## BP1016 – Exported protein, Bordetella pertussis [Q7VZA6]

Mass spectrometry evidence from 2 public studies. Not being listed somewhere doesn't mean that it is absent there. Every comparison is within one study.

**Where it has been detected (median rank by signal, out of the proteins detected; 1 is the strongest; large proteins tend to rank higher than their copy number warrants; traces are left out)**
- cultured cells	rank 770 of 2300 (1 study)

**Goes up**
- iron-depleted vs iron-replete medium, wild type, in Bordetella pertussis Tohama I cultured in Steiner-Scholte medium: quantified only in WT iron-depleted (n=4)

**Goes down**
- hfq deletion vs wild type, both in iron-depleted medium, in Bordetella pertussis Tohama I cultured in Steiner-Scholte medium: quantified only in WT iron-depleted (n=4)